## Abcd1 ATP-binding cassette sub-family D member 1, Rattus norvegicus

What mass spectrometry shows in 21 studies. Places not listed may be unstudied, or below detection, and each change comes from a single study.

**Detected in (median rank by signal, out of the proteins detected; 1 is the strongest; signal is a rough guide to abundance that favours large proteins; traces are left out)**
- liver: no. 1600 of 4100 (5 studies, 1200 to 2200)
- heart left ventricle: no. 1700 of 3400 (1 study)
- heart: no. 2500 of 5500 (4 studies, 2200 to 3500)
- left ventricle: no. 2700 of 5400 (1 study)
- spinal cord: no. 2900 of 6000 (2 studies, 2500 to 3200)
- prostate: no. 2600 of 3900 (1 study)
- right ventricle: no. 3200 of 5300 (1 study)
- NR8383 cells: no. 3500 of 6000 (1 study)
- left atrium: no. 3500 of 5600 (1 study)
- INS-1E cells: no. 5400 of 10000 (1 study)
- cultured neuronal cells: no. 4300 of 6300 (1 study)
- neurointermediate lobe of pituitary: no. 5000 of 7400 (2 studies, 4700 to 5300)

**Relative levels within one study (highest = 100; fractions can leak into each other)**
- left ventricle 100, right ventricle 79, left atrium 53, right atrium 34
- fractions of INS-1E cells: membranes 100, whole 36, nucleus 20

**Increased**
- angiotumoroids of primary rat breast tumor cells co-cultured with adipose-derived microvascular fragments in low-attachment culture vs spheroids of rat adipose-derived microvascular fragments grown in low-attachment culture; angiotumoroid (tumor cells plus microvascular fragments) vs microvascular fragment spheroid: 1.8x (n=4)

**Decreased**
- membrane-enriched fraction of rat L6 myoblast cell line differentiated into myotubes; 3 days of differentiation vs undifferentiated myoblasts: 1.7x (n=3)
- membrane-enriched fraction of rat L6 myoblast cell line differentiated into myotubes; 7-day myotubes vs undifferentiated myoblasts: 1.6x (n=3)
- neonatal rat ventricular myocytes in culture; Tbx18 transduction vs GFP transduction: 1.5x (n=5)

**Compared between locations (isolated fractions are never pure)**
- Rattus norvegicus INS-1E cells; membrane fraction vs total lysate: 2.3x higher (n=3)
- heart tissue of rats; left atrium vs left ventricle: 1.9x lower (n=3)